## Oryza sativa B1377B10.5, DAK2 domain containing protein

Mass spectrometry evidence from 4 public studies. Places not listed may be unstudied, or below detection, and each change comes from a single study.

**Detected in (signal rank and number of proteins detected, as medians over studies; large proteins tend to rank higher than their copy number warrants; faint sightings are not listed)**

  seedling: #1300 of 4200 (1 study)
  leaf: #1800 of 7800 (3 studies, 1700 to 2300)
  seed: #1600 of 6000 (1 study)